**Rattus norvegicus Slc16a4, Monocarboxylate transporter 5**

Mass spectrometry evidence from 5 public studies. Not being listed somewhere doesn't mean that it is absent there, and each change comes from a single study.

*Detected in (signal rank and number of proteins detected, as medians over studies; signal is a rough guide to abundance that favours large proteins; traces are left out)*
* kidney — #2300 of 7600 (2 studies, 1500 to 3100)
* glomerulus — #2300 of 6200 (1 study)
* kidney tubules — #2300 of 5900 (1 study)
* liver — #3800 of 5900 (2 studies, 3100 to 4400)
* bone marrow mesenchymal stromal cells — #4900 of 7300 (1 study)